Title: Mus musculus Fam234a, Protein FAM234A

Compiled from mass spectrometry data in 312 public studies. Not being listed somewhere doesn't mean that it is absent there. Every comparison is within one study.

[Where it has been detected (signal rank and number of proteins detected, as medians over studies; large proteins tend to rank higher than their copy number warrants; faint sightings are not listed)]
kidney tubules  rank 690 of 6100 (2 studies, 670 to 710)
colon epithelium (Mus musculus with Citrobacter rodentium)  rank 820 of 6300 (1 study)
large intestine  rank 1100 of 7300 (1 study)
distal colon  rank 990 of 6000 (1 study)
proximal colon  rank 1100 of 5900 (1 study)
small intestine epithelium  rank 920 of 4200 (2 studies, 780 to 1100)
hepatocytes  rank 1200 of 6600 (3 studies, 890 to 1900)
colon epithelial cells  rank 1100 of 5800 (4 studies, 950 to 2500)
intestinal epithelial cells  rank 1300 of 7300 (1 study)
ileum  rank 1200 of 6100 (1 study)
pancreatic cancer cells  rank 1700 of 7100 (1 study)
cardiomyocytes  rank 1600 of 5800 (2 studies, 1100 to 2000)
lung fibroblasts  rank 1800 of 7100 (1 study)
colon absorptive progenitor cells  rank 860 of 1600 (1 study)
morula  rank 1400 of 4300 (2 studies, 670 to 2200)
blastocyst  rank 1500 of 4400 (3 studies, 1500 to 2500)
jejunum  rank 1700 of 5400 (3 studies, 520 to 1900)
intestinal organoids  rank 1600 of 4600 (3 studies, 1500 to 2400)
cecum  rank 1600 of 4200 (1 study)
colon  rank 1700 of 4800 (7 studies, 1100 to 2200)
intestine  rank 1900 of 6000 (4 studies, 1100 to 2800)
gastric epithelial cells  rank 1600 of 4400 (1 study)
colon crypt stem cells  rank 1000 of 1600 (1 study)
gonadal white adipocytes  rank 2200 of 7600 (1 study)
dorsal root ganglion  rank 2300 of 7900 (3 studies, 1400 to 2800)
cerebral microvessels  rank 1300 of 2300 (1 study)
peritoneal macrophages  rank 2200 of 6800 (1 study)
sciatic nerve  rank 2000 of 5500 (6 studies, 450 to 2500)
colonic mucus  rank 1000 of 1500 (1 study)
small intestine  rank 2100 of 6000 (2 studies, 1800 to 2400)
stomach  rank 2400 of 7700 (3 studies, 1500 to 2900)
GT1-7 cells  rank 1700 of 3700 (1 study)
liver-recruited macrophages  rank 1900 of 4600 (1 study)
liver  rank 2200 of 5300 (65 studies, middle half 1900 to 2500)
colon (Mus musculus with Citrobacter rodentium)  rank 2100 of 4700 (1 study)
glomerulus  rank 2400 of 6100 (3 studies, 1500 to 3000)
brown adipose tissue  rank 2400 of 6000 (5 studies, 2200 to 3700)
Y1 cells  rank 1800 of 3400 (1 study)
thoracic aorta  rank 2800 of 7900 (1 study)
right ventricle  rank 2200 of 4900 (3 studies, 2100 to 2300)
pancreas  rank 2700 of 7400 (2 studies, 2500 to 3000)
paw skin  rank 2700 of 6900 (2 studies, 1200 to 4100)
left ventricle  rank 2200 of 4800 (5 studies, 1500 to 2700)
kidney  rank 2400 of 5700 (19 studies, middle half 2000 to 2600)
cortex  rank 2600 of 6700 (1 study)
heart infarct border zone  rank 1800 of 2900 (1 study)
kidney glomerulus  rank 3100 of 8800 (1 study)
primary hepatocytes  rank 2300 of 4900 (2 studies, 1600 to 3000)
osteoclasts  rank 1900 of 3400 (1 study)
LLC cells  rank 2400 of 5500 (1 study)
heart  rank 2300 of 4500 (19 studies, middle half 1900 to 2800)
muscle-tendon junction  rank 2000 of 3400 (1 study)
pancreatic islets  rank 2900 of 7200 (4 studies, 2700 to 3400)
heart left ventricle  rank 2500 of 5000 (3 studies, 2100 to 3100)
tendon  rank 2200 of 3600 (1 study)
peripheral nerve  rank 2000 of 2900 (1 study)
podocytes  rank 3200 of 7400 (1 study)
cerebellum  rank 3100 of 6900 (3 studies, 3100 to 4600)
peritoneal exudate cells  rank 2600 of 4700 (1 study)
tenocytes  rank 2900 of 6200 (1 study)
MIN6 cells  rank 2800 of 5600 (2 studies, 2000 to 3700)
retina  rank 3000 of 6100 (5 studies, 2600 to 3500)
oocytes  rank 2300 of 3700 (3 studies, 2200 to 3900)
gonadal adipose tissue  rank 3100 of 6400 (1 study)
muscle  rank 2300 of 3500 (1 study)
subcutaneous white adipose tissue  rank 3000 of 6100 (3 studies, 2900 to 3400)
skeletal muscle  rank 2900 of 5600 (4 studies, 2200 to 4000)
epididymal white adipose tissue  rank 3200 of 6700 (2 studies, 3000 to 3400)
aorta  rank 2500 of 4200 (2 studies, 2500 to 2600)
full-grown oocytes  rank 2400 of 3800 (2 studies, 1900 to 2900)
ovary  rank 3300 of 6900 (2 studies, 2700 to 4000)
left atrium  rank 2900 of 5300 (2 studies, 2800 to 3100)
pancreatic cancer organoids  rank 2900 of 5100 (1 study)
right atrium  rank 3000 of 5500 (2 studies, 2700 to 3300)
macrophages  rank 3000 of 5500 (2 studies, 2700 to 3400)
brain endothelial cells  rank 3000 of 5500 (3 studies, 2800 to 3700)
pancreatic epithelial cells  rank 3000 of 5400 (1 study)
MII oocytes  rank 3000 of 5200 (2 studies, 2900 to 3100)
lung  rank 3600 of 7400 (8 studies, middle half 3200 to 3800)
astrocytes  rank 3400 of 6800 (2 studies, 3300 to 3500)
late 2-cell embryo  rank 3000 of 5200 (2 studies, 2900 to 3100)
ML-1 cells  rank 3500 of 7100 (1 study)
hippocampus  rank 3400 of 6700 (10 studies, middle half 2800 to 3900)
corpus callosum  rank 3000 of 5100 (2 studies, 2600 to 3500)
BV-2 cells  rank 3600 of 7100 (2 studies, 2300 to 4900)
gastrocnemius muscle  rank 2700 of 4100 (3 studies, 2400 to 3400)
visceral adipose tissue  rank 4000 of 8700 (1 study)
neural retina  rank 3400 of 6200 (2 studies, 3200 to 3600)
Paneth cells (Mus musculus with Salmonella enterica)  rank 2900 of 4600 (1 study)
Paneth cells  rank 2900 of 4600 (1 study)
subcutaneous adipose tissue  rank 4100 of 8700 (1 study)
nucleus pulposus  rank 2800 of 4300 (1 study)
adipose tissue  rank 3600 of 6500 (1 study)
J774A.1 cells  rank 3400 of 5900 (1 study)
preosteoclasts  rank 3300 of 5600 (1 study)
MEF cells  rank 3200 of 5100 (1 study)
soleus muscle  rank 3200 of 5000 (3 studies, 2400 to 3300)
NIH-3T3 cells  rank 3300 of 5400 (2 studies, 2500 to 4200)
C2C12 cells  rank 3900 of 7200 (1 study)
brain  rank 3900 of 7400 (13 studies, middle half 3700 to 4500)
embryonic stem cells  rank 3900 of 7200 (4 studies, 3200 to 4300)
late 1-cell embryo  rank 3400 of 5200 (2 studies, 3200 to 3600)
spleen  rank 4300 of 8600 (3 studies, 3700 to 5700)
spinal cord stem cell cultures  rank 4100 of 7700 (1 study)
microglia  rank 4100 of 7400 (2 studies, 3300 to 4900)
Neuro-2a cells  rank 4100 of 7200 (2 studies, 3200 to 4900)
forebrain  rank 4200 of 7600 (1 study)
B16 cells  rank 3600 of 5600 (1 study)
hypothalamus  rank 3900 of 6700 (4 studies, 3800 to 4400)
immortalized bone marrow-derived macrophages  rank 3900 of 6300 (1 study)
thalamus  rank 4600 of 8800 (1 study)
mIMCD3 cells  rank 3600 of 5400 (1 study)
cortical neurons  rank 4100 of 6900 (1 study)
cerebral cortex  rank 4200 of 7100 (4 studies, 3000 to 5500)
CD4+ T cells  rank 4200 of 7200 (2 studies, 4000 to 4400)
diaphragm  rank 4000 of 6100 (1 study)
RAW264.7 cells  rank 4100 of 6200 (1 study)
embryonic fibroblasts  rank 4800 of 8500 (4 studies, 2300 to 6100)
B16-F10 cells  rank 4500 of 7400 (1 study)
pelvis  rank 4100 of 6100 (1 study)
bone marrow inflammatory monocytes  rank 4300 of 6700 (1 study)
fibroblasts  rank 4800 of 7900 (1 study)
testis  rank 4900 of 8400 (3 studies, 2400 to 6300)
E0771 cells  rank 4200 of 6000 (1 study)
bone marrow-derived macrophages  rank 4300 of 6200 (7 studies, 2200 to 5300)
mast cells  rank 4400 of 6600 (1 study)
hippocampal neurons  rank 4700 of 7300 (2 studies, 4500 to 5000)
splenic red pulp macrophages  rank 4500 of 6400 (1 study)
liver sinusoidal endothelial cells  rank 4500 of 6500 (1 study)
glomeruli  rank 5500 of 9700 (1 study)
IMG microglial cells  rank 5100 of 7700 (2 studies, 4900 to 5300)
cultured microglia  rank 4900 of 7000 (1 study)
Hepa 1-6 cells  rank 5100 of 7800 (1 study)
striatum  rank 5200 of 7800 (1 study)
CD8+ T cells  rank 5200 of 7700 (1 study)
primary neurons  rank 6000 of 9200 (1 study)

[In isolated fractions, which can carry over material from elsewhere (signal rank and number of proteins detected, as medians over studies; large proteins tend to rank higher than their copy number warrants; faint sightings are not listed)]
embryonic fibroblasts, cell surface  rank 93 of 570 (1 study)
embryonic stem cells, cell surface  rank 130 of 1000 (1 study)
pancreatic cancer cells, cell surface  rank 110 of 590 (1 study)
M1 myeloid leukemia cells, cell surface  rank 130 of 800 (1 study)
cerebral cortex, synaptosomes  rank 650 of 8100 (1 study)
E0771 LM2 cells, plasma membrane  rank 510 of 3300 (1 study)
intestinal organoids, mitochondria  rank 520 of 2700 (1 study)
hippocampus, cytosol  rank 1100 of 7800 (1 study)
dermal microvascular endothelial cells, extracellular vesicles  rank 760 of 3300 (1 study)
brain endothelial cells, extracellular vesicles  rank 1000 of 4900 (1 study)
cerebral cortex, cytosol  rank 1300 of 8200 (1 study)
liver, cytoplasm  rank 1900 of 6600 (1 study)

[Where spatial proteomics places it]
plasma membrane  cortical neurons, primary neurons, liver, E14TG2a cells

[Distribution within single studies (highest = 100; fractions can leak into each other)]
right ventricle 100, left ventricle 76, left atrium 56, right atrium 39
blastocyst 100, morula 52, 8-cell embryo 39, MII oocytes 34, down to late 1-cell embryo 28
kidney 100, liver 97, brain 50
large intestine 100, stomach 65, small intestine 45, liver 34, down to bone marrow 14
sciatic nerve 100, paw skin 38, dorsal root ganglion 36, dorsal spinal cord 20
fractions of 4T1 cells: small extracellular vesicles 100, 2800 g pellet 47, large extracellular vesicles 39, motile vesicles 15, down to blebbisomes 14

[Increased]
blastocyst vs full-grown oocyte — blastocysts from C57BL/6J female x PWK/PhJ male mice, cultured in vitro from 8-cell embryos vs full-grown oocytes of C57BL/6J female mice — 2.7x (n=2)
Zbed6 knockout vs wild type — C2C12 mouse myoblast cells — 2.2x
CYLD-deficient vs wild-type, day 4 of reprogramming — mouse embryonic fibroblasts and early iPSC colonies during reprogramming with Yamanaka factors — 1.6x (n=3)
day 3 vs day 0 of reprogramming, CYLD-deficient — mouse embryonic fibroblasts and early iPSC colonies during reprogramming with Yamanaka factors — 2.4x (n=3)
day 4 neutrophils vs day 0 progenitors, control cells — neutrophils differentiated from mouse Hoxb8 cells for 4 days vs mouse Hoxb8 cell-derived progenitors, before differentiation — quantified only in d4 control (n=3)
extracellular lipid IVa vs extracellular Kdo2-lipid A (1 ng/mL, 24 h) — immortalized bone-marrow-derived macrophages from mice — 4.1x (n=3)
high-fat diet-induced obesity vs chow-fed control — inguinal white adipose tissue of adult male C57BL/6J mice — 1.6x (n=5)
differentiated enterocyte-like state (Wnt inhibition with IWP-2) vs crypt-like state (Wnt stimulation with CHIR99021) — mini-gut organoids grown from mouse Lgr5+ intestinal stem cells in Matrigel — 4x (n=3)
differentiated (Wnt inhibition, IWP-2) vs crypt-like (Wnt stimulation, CHIR99021) — mini-gut organoids grown in Matrigel from mouse Lgr5+ intestinal stem cells — 4x (n=3)
4 weeks vs 1 week of age — kidney of C57BL/6J mice — 2.4x (n=10)
NPLC0393 vs no NPLC0393, both with CCl4 — liver of male C57BL/6 mice — 1.3x (n=3)
IL-4 vs untreated — cultured primary mouse mast cells — 3.3x (n=4)
IgE and IL-4 vs untreated — cultured primary mouse mast cells — 3.1x (n=4)
IL-4 and IL-33 vs untreated — cultured primary mouse mast cells — 2.5x (n=4)
IgE, IL-4 and IL-33 vs untreated — cultured primary mouse mast cells — 2x (n=4)
osmotic stress (sucrose 450 mosm/L, 24 h) vs control medium, both mock transfected — mouse embryonic fibroblast (MEF) cells — 1.7x (n=5)
osmotic stress (sucrose 450 mosm/L, 24 h) vs control medium, both Bpgm knockdown — mouse embryonic fibroblast (MEF) cells — 2.3x (n=5)
postnatal day 15 vs day 10 — oocytes isolated from mouse ovaries — 2.1x (n=6)
Rho P23H/WT retinitis pigmentosa model vs wild type — retinas of adult C57BL/6J mice — 1.5x (n=8)
zygotene vs leptotene spermatocytes — sorted male germ cells from mouse testis — 3.1x (n=3)
early pachytene vs zygotene spermatocytes — sorted male germ cells from mouse testis — 1.6x (n=3)
hypoxia vs normoxia, wild type — murine T cells — 2.8x (n=4)

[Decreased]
LPS (10 ng/ml, 24 h) vs untreated — bone marrow-derived macrophages differentiated in vitro with M-CSF from C57BL/6J mice — 1.6x (n=4)
Emc3 knockout vs floxed control — brown adipose tissue of mice — 1.8x (n=3)
CD3/CD28 stimulation for 48 h vs not stimulated, Foxk1 knockout — CD8+ T cells from wild-type mice — 1.8x (n=4)
Clpp knockout vs control, both with non-targeting siRNA — immortalized mouse embryonic fibroblasts — quantified only in control (n=3)
Clpp knockout plus Lonp1 knockdown vs control — immortalized mouse embryonic fibroblasts — quantified only in control (n=3)
48 h of epiblast-like cell induction vs untreated — mouse embryonic stem cells (E14TG2a) differentiated towards epiblast-like cells — 2x (n=4)
72 h of epiblast-like cell induction vs untreated — mouse embryonic stem cells (E14TG2a) differentiated towards epiblast-like cells — 1.5x (n=4)
medium from Atg7 knockout adipocytes vs medium from wild type adipocytes, both on high-fat diet — medium conditioned for 24 h by gonadal white adipose tissue adipocytes from high-fat-diet-fed mice — 1.5x (n=4)
cardiac-specific Cox10 knockout vs wild type — heart of young mice — 1.8x (n=5)
Rbm20 P635L knock-in vs wild type — NP-40 soluble fraction of left ventricles of 14-17 week old mice — 1.5x (n=6)
Rbm20 R636Q knock-in vs wild type — NP-40 soluble fraction of left ventricles of 14-17 week old mice — 1.4x (n=6)
DEN-induced tumor vs saline-treated liver — mitochondria isolated from liver of adult C3H/HeJ mice — 2.9x (n=8)
DEN-induced tumor vs nontumor tissue of DEN-treated mice — mitochondria isolated from liver of adult C3H/HeJ mice — 2.8x (n=9)
hepatocyte-specific HyD-LIR-Venus expression (Alb-Cre) vs HyD-LIR flox/flox control without Cre — livers of 5-week-old HyD-LIR flox/flox mice — 2x
Apc/Smad4 intestinal cancer cachexia vs wild-type littermates, males — liver of C57BL/6N-background mice — 1.5x (n=2)
CGI-58 ASO vs control ASO, both on CDAHFD — liver of mice fed a choline-deficient, L-amino acid-defined, high-fat diet — 1.8x (n=6)
CCl4 vs olive oil control — liver of male C57BL/6 mice — 1.3x (n=3)
IMT vs vehicle, both on a chow diet — ultrapure mitochondria isolated from liver of adult male C57BL/6N mice on a chow diet — 1.9x (n=3)
hepatocyte Tsc1 knockout with RagA GTP vs wild type — livers of adult female mice after 24 h fasting — 1.6x (n=4)
advanced NASH (fibrotic) vs normal — liver of mice — 2x (n=8)
Suox knockout vs wild type — liver of mice — 1.8x (n=5)
liver-specific Lonp1 knockout vs wild type — liver of mice — 1.9x (n=3)
Neisseria OMVs (50 µg/mL, 24 h) vs PBS — mouse macrophages in culture — 1.7x (n=3)
low arginine vs normal arginine medium, both with GCN2iB — mouse MBEC4 brain microvascular endothelial cells — 1.8x (n=3)
4F mini-oocytes (day 21) vs in vivo fully grown oocytes — oocyte-like cells (mini-oocytes) induced in culture from mouse embryonic stem cells vs fully grown oocytes collected from ovaries of mice — 3.4x (n=3)
8F mini-oocytes (day 21) vs in vivo fully grown oocytes — oocyte-like cells (mini-oocytes) induced in culture from mouse embryonic stem cells vs fully grown oocytes collected from ovaries of mice — 3.1x (n=3)
cycloheximide vs control — mouse NIH/3T3 fibroblasts — 1.7x (n=4)
24 h 2D culture of primary hepatocytes vs whole liver — primary hepatocytes isolated from liver of adult male C57BL/6NTac mice and 2D-cultured vs liver of adult male C57BL/6NTac mice — 1.9x (n=8)
smooth muscle-specific LRP1 knockout vs wild type — superior mesenteric artery of 14-week-old mice — 1.7x (n=4)

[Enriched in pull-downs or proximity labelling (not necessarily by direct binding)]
lock-HRP conjugate vs unlinked lock and HRP mixture, on pMHC N4 probes — streptavidin pull-downs of biotin-tagged proteins from OT-1 CD8+ T cells on DNA tension probe surfaces presenting pMHC N4 — 3.1x (n=3)
anti-IgLON5 antibody-induced IgLON5 cluster proximity labeling vs control IgG labeling — primary hippocampal neurons from wild-type neonatal mice cultured to DIV12, biotinylated by antibody-guided proximity labeling — 3.4x (n=4)
hydroxylamine-treated vs no-hydroxylamine control, untreated cells — acyl-biotin exchange pull-downs from immortalized mouse bone marrow-derived macrophages — quantified only in untreated HA+ (n=3)
hydroxylamine-treated vs no-hydroxylamine control, LPS-stimulated cells — acyl-biotin exchange pull-downs from immortalized mouse bone marrow-derived macrophages — quantified only in LPS HA+ (n=3)

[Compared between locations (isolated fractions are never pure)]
MoVes vs small EVs — extracellular vesicles from mouse 4T1 breast cancer cells — 5.7x lower (n=3)
MoVes vs large EVs — extracellular vesicles from mouse 4T1 breast cancer cells — 2.9x lower (n=3)
dorsal spinal cord vs dorsal root ganglia — Mus musculus — 1.7x lower (n=6)
villi vs crypts, both pair-fed — Mus musculus — 1.8x higher (n=7)
kidney vs brain — Mus musculus — 2x higher (n=2)
liver vs brain — Mus musculus — 1.9x higher (n=2)
right atrium vs right ventricle — heart tissue of mice — 2.3x lower (n=3)
epithelial cell-enriched fraction vs whole jejunum tissue — Mus musculus — 1.5x higher (n=9)

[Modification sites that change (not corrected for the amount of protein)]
S21 phosphorylation (Q8C0Z1): quizartinib (24 h) vs untreated — mouse Ba/F3 cells expressing FLT3-ITD with the insertion in the juxtamembrane domain — 1.7x higher (n=4)